Escherichia coli yjjG, Pyrimidine 5'-nucleotidase YjjG

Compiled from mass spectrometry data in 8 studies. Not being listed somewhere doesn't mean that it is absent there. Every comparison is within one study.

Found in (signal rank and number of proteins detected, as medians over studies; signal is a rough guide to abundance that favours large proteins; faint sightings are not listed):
• cultured cells: no. 1500 of 2400 (6 studies, 1000 to 1800)
• cultured cells (Escherichia coli with Escherichia virus T7): no. 1600 of 2700 (1 study)

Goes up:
• corramycin (0.125x MIC) vs DMSO — Escherichia coli ATCC 25922 cells grown in LB to early stationary phase — 1.8x (n=4)